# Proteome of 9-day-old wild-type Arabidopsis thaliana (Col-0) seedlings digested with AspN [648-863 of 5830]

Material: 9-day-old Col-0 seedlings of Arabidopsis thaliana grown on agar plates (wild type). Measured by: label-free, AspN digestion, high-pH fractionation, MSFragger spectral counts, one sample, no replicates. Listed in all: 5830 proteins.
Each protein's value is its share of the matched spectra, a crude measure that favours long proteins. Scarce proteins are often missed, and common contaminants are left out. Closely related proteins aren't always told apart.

| rank | gene | name | abundance (ppm) |
| --- | --- | --- | --- |
| 648 | BXL4 | Beta-D-xylosidase 4 | 340 |
| 649 | CPK3 | Calcium-dependent protein kinase 3 | 340 |
| 650 | At2g33210 | Chaperonin CPN60-like 1, mitochondrial | 340 |
| 651 | VIP3 | WD repeat-containing protein VIP3 | 340 |
| 652 | ADK2 | Adenosine kinase 2 | 340 |
| 653 | ACCT2 | Acetyl-CoA acetyltransferase 2 | 340 |
| 654 | UP3 | Stress-response A/B barrel domain-containing protein UP3 | 340 |
| 655 | RFC3 | Protein REGULATOR OF FATTY ACID COMPOSITION 3, chloroplastic | 340 |
| 656 | DHQS | 3-dehydroquinate synthase, chloroplastic | 340 |
| 657 | PDS5C | Sister chromatid cohesion protein PDS5 homolog C | 340 |
| 658 | SKL1 | Probable inactive shikimate kinase like 1, chloroplastic | 330 |
| 659 | At1g07360 | Zinc finger CCCH domain-containing protein 4 | 330 |
| 660 | QPT | Nicotinate-nucleotide pyrophosphorylase [carboxylating], chloroplastic | 330 |
| 661 | UBC28 | Ubiquitin-conjugating enzyme E2 28 | 330 |
| 662 | NOP5-2 | Probable nucleolar protein 5-2 | 330 |
| 663 | CLPB3 | Chaperone protein ClpB3, chloroplastic | 330 |
| 664 | FLA8 | Fasciclin-like arabinogalactan protein 8 | 330 |
| 665 | TIF4A-2 | Eukaryotic initiation factor 4A-2 | 330 |
| 666 | RPL7C | Large ribosomal subunit protein uL30x | 330 |
| 667 | DHS2 | Phospho-2-dehydro-3-deoxyheptonate aldolase 2, chloroplastic | 330 |
| 668 | ALDH10A9 | Aminoaldehyde dehydrogenase ALDH10A9, peroxisomal | 330 |
| 669 | GSL-OH | Probable 2-oxoacid dependent dioxygenase | 330 |
| 670 | EMB2769 | EMBRYO DEFECTIVE 2769 | 330 |
| 671 | BFRUCT4 | Acid beta-fructofuranosidase 4, vacuolar | 330 |
| 672 | RPL3A | Large ribosomal subunit protein uL3c | 330 |
| 673 | At3g59980 | (thale cress) hypothetical protein | 330 |
| 674 | PRFB1 | Peptide chain release factor PrfB1, chloroplastic | 330 |
| 675 | FLA2 | Fasciclin-like arabinogalactan protein 2 | 330 |
| 676 | At5g09390 | OCRE domain-containing protein | 330 |
| 677 | EMB2799 | EMBRYO DEFECTIVE 2799 | 330 |
| 678 | SYP132 | Syntaxin-132 | 330 |
| 679 | CAT3 | Catalase-3 | 330 |
| 680 | At3g62360 | Uncharacterized protein At3g62360 | 330 |
| 681 | SE | Serrate RNA effector molecule | 330 |
| 682 | At1g76140 | Prolyl endopeptidase | 330 |
| 683 | PUX5 | Plant UBX domain-containing protein 5 | 320 |
| 684 | FUM2 | Fumarate hydratase 2 | 320 |
| 685 | At5g16730 | WEB family protein At5g16730, chloroplastic | 320 |
| 686 | ACD31.2 | ALPHA-CRYSTALLIN DOMAIN 31.2, alpha-crystallin domain 32.1 | 320 |
| 687 | IIL1 | 3-isopropylmalate dehydratase large subunit, chloroplastic | 320 |
| 688 | At5g38640 | Translation initiation factor eIF2B subunit delta | 320 |
| 689 | PYRD | Dihydroorotate dehydrogenase (quinone), mitochondrial | 320 |
| 690 | HSP70-17 | Heat shock 70 kDa protein 17 | 320 |
| 691 | PFK7 | ATP-dependent 6-phosphofructokinase 7 | 320 |
| 692 | PGMP | Phosphoglucomutase, chloroplastic | 320 |
| 693 | PTC52 | Protochlorophyllide-dependent translocon component 52, chloroplastic | 320 |
| 694 | UBP1A | Oligouridylate-binding protein 1A | 320 |
| 695 | PDE334 | PIGMENT DEFECTIVE 334 | 320 |
| 696 | PDF1B | Peptide deformylase 1B, chloroplastic/mitochondrial | 320 |
| 697 | PNSL3 | Photosynthetic NDH subunit of lumenal location 3, chloroplastic | 320 |
| 698 | ESP3 | Pre-mRNA-splicing factor ATP-dependent RNA helicase DEAH1 | 320 |
| 699 | ASNAP2 | Alpha-soluble NSF attachment protein 2 | 320 |
| 700 | At5g19680 | Protein phosphatase 1 regulatory inhibitor subunit PPP1R7 homolog | 320 |
| 701 | At5g11420 | BIIDXI-like protein At5g11420 | 320 |
| 702 | PYRE-F | Uridine 5'-monophosphate synthase | 320 |
| 703 | XYL1 | Alpha-xylosidase 1 | 320 |
| 704 | At4g39150 | AT4g39150/T22F8_50 | 320 |
| 705 | NMT1 | Glycylpeptide N-tetradecanoyltransferase 1 | 310 |
| 706 | PAP1 | Probable plastid-lipid-associated protein 1, chloroplastic | 310 |
| 707 | AIG2B | Protein AIG2 B | 310 |
| 708 | CSD2 | Superoxide dismutase [Cu-Zn] 2, chloroplastic | 310 |
| 709 | DRP2A | Dynamin-2A | 310 |
| 710 | CSN5A | COP9 signalosome complex subunit 5a | 310 |
| 711 | PER69 | Peroxidase 69 | 310 |
| 712 | RAD52-2 | DNA repair RAD52-like protein 2, chloroplastic | 310 |
| 713 | rpl2-A | Large ribosomal subunit protein uL2cz/uL2cy | 310 |
| 714 | CAC3 | Acetyl-coenzyme A carboxylase carboxyl transferase subunit alpha, chloroplastic | 310 |
| 715 | TIF3B1 | Eukaryotic translation initiation factor 3 subunit B | 310 |
| 716 | RPL22C | Large ribosomal subunit protein eL22y | 310 |
| 717 | MAP1D | Methionine aminopeptidase 1D, chloroplastic/mitochondrial | 310 |
| 718 | MRF3 | MA3 DOMAIN-CONTAINING TRANSLATION REGULATORY FACTOR 3 | 310 |
| 719 | At1g62780 | Dimethylallyl, adenosine tRNA methylthiotransferase | 310 |
| 720 | LIP5 | Protein HOMOLOG OF MAMMALIAN LYST-INTERACTING PROTEIN 5 | 310 |
| 721 | ACAM-2 | calmodulin 5 | 310 |
| 722 | GLN1-3 | Glutamine synthetase cytosolic isozyme 1-3 | 310 |
| 723 | UGT75B1 | UDP-glycosyltransferase 75B1 | 310 |
| 724 | PBG1 | Proteasome subunit beta type-4 | 310 |
| 725 | HSP70-3 | Heat shock 70 kDa protein 3 | 310 |
| 726 | ZEP | Zeaxanthin epoxidase, chloroplastic | 310 |
| 727 | MAC7 | MOS4-ASSOCIATED COMPLEX 7, EMBRYO DEFECTIVE 2765 | 310 |
| 728 | PMDH2 | Malate dehydrogenase 2, peroxisomal | 310 |
| 729 | RPN13 | 26S proteasome regulatory subunit RPN13 | 310 |
| 730 | OVA9 | Glutamine--tRNA ligase, cytoplasmic | 310 |
| 731 | MOS1 | Protein MODIFIER OF SNC1 1 | 310 |
| 732 | ARFA1F | ADP-ribosylation factor A1F | 310 |
| 733 | ndhM | NAD(P)H-quinone oxidoreductase subunit M, chloroplastic | 310 |
| 734 | SEC221 | 25.3 kDa vesicle transport protein SEC22-1 | 310 |
| 735 | PXM16 | Insulin-degrading enzyme-like 1, peroxisomal | 310 |
| 736 | ANN1 | Annexin D1 | 310 |
| 737 | TOC132 | Translocase of chloroplast 132, chloroplastic | 300 |
| 738 | At3g20670 | Probable histone H2A.2 | 300 |
| 739 | NUA | Nuclear-pore anchor | 300 |
| 740 | CHLM | Magnesium protoporphyrin IX methyltransferase, chloroplastic | 300 |
| 741 | ASA1 | Anthranilate synthase alpha subunit 1, chloroplastic | 300 |
| 742 | At3g62530 | Uncharacterized protein At3g62530 | 300 |
| 743 | At1g74260 | Probable phosphoribosylformylglycinamidine synthase, chloroplastic/mitochondrial | 300 |
| 744 | GER3 | Germin-like protein subfamily 3 member 3 | 300 |
| 745 | AQI | aquaporin interactor | 300 |
| 746 | PMD2 | Peroxisomal and mitochondrial division factor 2 | 300 |
| 747 | PRMT11 | Protein arginine N-methyltransferase 1.1 | 300 |
| 748 | PORC | Protochlorophyllide reductase C, chloroplastic | 300 |
| 749 | TUBB5 | Tubulin beta-5 chain | 300 |
| 750 | NSF | Vesicle-fusing ATPase | 300 |
| 751 | PTAC10 | Protein PLASTID TRANSCRIPTIONALLY ACTIVE 10 | 300 |
| 752 | LSF1 | Phosphoglucan phosphatase LSF1, chloroplastic | 300 |
| 753 | RPS18A | Small ribosomal subunit protein uS13z/uS13y/uS13x | 300 |
| 754 | PHOS32 | Universal stress protein PHOS32 | 300 |
| 755 | SOT18 | Cytosolic sulfotransferase 18 | 300 |
| 756 | MEBL | Membrane protein of ER body-like protein | 300 |
| 757 | SR34A | Serine/arginine-rich splicing factor SR34A | 300 |
| 758 | PPA1 | Soluble inorganic pyrophosphatase 1 | 300 |
| 759 | At2g44310 | (thale cress) hypothetical protein | 300 |
| 760 | NOP56 | homolog of nucleolar protein NOP56 | 300 |
| 761 | NOT3 |  | 300 |
| 762 | DBP | Remorin | 300 |
| 763 | RAD23A | Probable ubiquitin receptor RAD23a | 300 |
| 764 | GSTL3 | Glutathione S-transferase L3 | 300 |
| 765 | APP2 | Aminopeptidase P2 | 300 |
| 766 | LOX2 | Lipoxygenase 2, chloroplastic | 300 |
| 767 | ERF1-1 | Eukaryotic peptide chain release factor subunit 1-1 | 300 |
| 768 | VIK | Serine/threonine-protein kinase VIK | 300 |
| 769 | CASP | Protein CASP | 300 |
| 770 | At5g35170 | Adenylate kinase 5, chloroplastic | 300 |
| 771 | UBA2 | Ubiquitin-activating enzyme E1 2 | 300 |
| 772 | LRS1 | LATERAL ROOT STIMULATOR 1 | 300 |
| 773 | SOT16 | Cytosolic sulfotransferase 16 | 300 |
| 774 | PSAF | Photosystem I reaction center subunit III, chloroplastic | 300 |
| 775 | CYP19-3 | Peptidyl-prolyl cis-trans isomerase CYP19-3 | 290 |
| 776 | MLP423 | MLP-like protein 423 | 290 |
| 777 | IMDH3 | 3-isopropylmalate dehydrogenase 3, chloroplastic | 290 |
| 778 | At4g13180 | Uncharacterized protein | 290 |
| 779 | RPL13 | Large ribosomal subunit protein uL13c | 290 |
| 780 | PPOX1 | Protoporphyrinogen oxidase 1, chloroplastic | 290 |
| 781 | RBP47C | Polyadenylate-binding protein RBP47C | 290 |
| 782 | HIT4 | Protein HEAT INTOLERANT 4 | 290 |
| 783 | HTD1 | Protein HEAT STRESS TOLERANT DWD 1 | 290 |
| 784 | MSI1 | Histone-binding protein MSI1 | 290 |
| 785 | RAN1 | GTP-binding nuclear protein Ran-1 | 290 |
| 786 | At2g23120 | Expressed protein | 290 |
| 787 | CSU2 | Protein COP1 SUPPRESSOR 2 | 290 |
| 788 | RBG3 | Glycine-rich RNA-binding protein 3, mitochondrial | 290 |
| 789 | At5g12950 | Proline-tRNA ligase (DUF1680) | 290 |
| 790 | SBT4.12 | Subtilisin-like protease SBT4.12 | 290 |
| 791 | At5g21060 | Homoserine dehydrogenase | 290 |
| 792 | IAR1 | IAA-alanine resistance protein 1 | 290 |
| 793 | At2g15860 | DUF7798 domain-containing protein | 290 |
| 794 | BOLA1 | Protein BOLA1, chloroplastic | 290 |
| 795 | STR2 | Thiosulfate/3-mercaptopyruvate sulfurtransferase 2 | 290 |
| 796 | At2g31390 | Probable fructokinase-1 | 290 |
| 797 | GRF9 | 14-3-3-like protein GF14 mu | 290 |
| 798 | At4g22670 | FAM10 family protein At4g22670 | 290 |
| 799 | CPN10-2 | 10 kDa chaperonin 2, chloroplastic | 290 |
| 800 | CSN3 | COP9 signalosome complex subunit 3 | 290 |
| 801 | PNSB5 | Photosynthetic NDH subunit of subcomplex B 5, chloroplastic | 290 |
| 802 | HCF173 | Protein HIGH CHLOROPHYLL FLUORESCENCE PHENOTYPE 173, chloroplastic | 290 |
| 803 | MLP328 | MLP-like protein 328 | 290 |
| 804 | At5g13560 | At5g13560 | 290 |
| 805 | VCS | Enhancer of mRNA-decapping protein 4 | 290 |
| 806 | FBA5 | Fructose-bisphosphate aldolase 5, cytosolic | 290 |
| 807 | DJA7 | DNA J protein A7 | 290 |
| 808 | At3g53560 | Uncharacterized protein | 290 |
| 809 | PATL4 | Patellin-4 | 290 |
| 810 | CGS1 | Cystathionine gamma-synthase 1, chloroplastic | 290 |
| 811 | CLPD | Chaperone protein ClpD, chloroplastic | 290 |
| 812 | FPP6 | Filament-like plant protein 6 | 290 |
| 813 | At2g34160 | Uncharacterized protein At2g34160 | 290 |
| 814 | RPS10C | Small ribosomal subunit protein eS10x | 290 |
| 815 | RH6 | DEAD-box ATP-dependent RNA helicase 6 | 290 |
| 816 | RAF24 | RAF-like serine/threonine-protein kinase 24 | 290 |
| 817 | At4g26910 | Dihydrolipoyllysine-residue succinyltransferase component of 2-oxoglutarate dehydrogenase complex 2, mitochondrial | 290 |
| 818 | CRT3 | Calreticulin-3 | 290 |
| 819 | TPL | Protein TOPLESS | 290 |
| 820 | At5g27560 | DUF1995 domain protein, putative (DUF1995) | 290 |
| 821 | BIP3 | Heat shock 70 kDa protein BIP3 | 290 |
| 822 | DRP3B | Dynamin-related protein 3B | 290 |
| 823 | ATPC | ATP synthase subunit gamma, mitochondrial | 280 |
| 824 | GLUTRBP | Glutamyl-tRNA reductase-binding protein, chloroplastic | 280 |
| 825 | LYSA2 | Diaminopimelate decarboxylase 2, chloroplastic | 280 |
| 826 | BPA1 | Binding partner of ACD11 1 | 280 |
| 827 | MDAR2 | Monodehydroascorbate reductase 2 | 280 |
| 828 | GATA | Glutamyl-tRNA(Gln) amidotransferase subunit A, chloroplastic/mitochondrial | 280 |
| 829 | At5g58330 | Malate dehydrogenase [NADP], chloroplastic | 280 |
| 830 | RPN1A | 26S proteasome non-ATPase regulatory subunit 2 homolog A | 280 |
| 831 | RPS16A | Small ribosomal subunit protein uS9z | 280 |
| 832 | PCK1 | Phosphoenolpyruvate carboxykinase (ATP) 1 | 280 |
| 833 | CWINV1 | Beta-fructofuranosidase, insoluble isoenzyme CWINV1 | 280 |
| 834 | NIFS1 | Cysteine desulfurase, mitochondrial | 280 |
| 835 | HSP90-4 | Heat shock protein 90-4 | 280 |
| 836 | PAPP5 | Serine/threonine-protein phosphatase 5 | 280 |
| 837 | RH7 | DEAD-box ATP-dependent RNA helicase 7 | 280 |
| 838 | P5CSA | Delta-1-pyrroline-5-carboxylate synthase A | 280 |
| 839 | RAF1.2 | Rubisco accumulation factor 1.2, chloroplastic | 280 |
| 840 | At5g14540 | AT5G14540 protein | 280 |
| 841 | HPE1 | HIGH PHOTOSYNTHETIC EFFICIENCY 1 | 280 |
| 842 | NTR2 | Thioredoxin reductase 2 | 280 |
| 843 | ALY1 | THO complex subunit 4A | 280 |
| 844 | At4g28300 | Formin-like protein (DUF1421) | 280 |
| 845 | ERDJ3B | DnaJ protein ERDJ3B | 280 |
| 846 | ACX1.2 | Putative peroxisomal acyl-coenzyme A oxidase 1.2 | 280 |
| 847 | RPT4B | 26S proteasome regulatory subunit S10B homolog B | 270 |
| 848 | CHUP1 | Protein CHUP1, chloroplastic | 270 |
| 849 | At1g47710 | Serpin-ZX | 270 |
| 850 | NRPB3 | DNA-directed RNA polymerases II, IV and V subunit 3 | 270 |
| 851 | EIF(ISO)4G1 | Eukaryotic translation initiation factor isoform 4G-1 | 270 |
| 852 | TFCA | Tubulin-folding cofactor A | 270 |
| 853 | SMC3 | Structural maintenance of chromosomes protein 3 | 270 |
| 854 | NSP5 | Thiohydroximate-O-sulfate sulfur/sulfate-lyase (nitrile-forming) NSP5 | 270 |
| 855 | LON1 | Lon protease homolog 1, mitochondrial | 270 |
| 856 | At1g21670 | (thale cress) hypothetical protein | 270 |
| 857 | At3g57890 | TBCC domain-containing protein 1 | 270 |
| 858 | TSB1 | Tryptophan synthase beta chain 1, chloroplastic | 270 |
| 859 | ABCI7 | Protein ABCI7, chloroplastic | 270 |
| 860 | rpl14 | Large ribosomal subunit protein uL14c | 270 |
| 861 | PABN1 | Polyadenylate-binding protein 1 | 270 |
| 862 | KEA2 | K(+) efflux antiporter 2, chloroplastic | 270 |
| 863 | RPL12A | Large ribosomal subunit protein uL11z | 270 |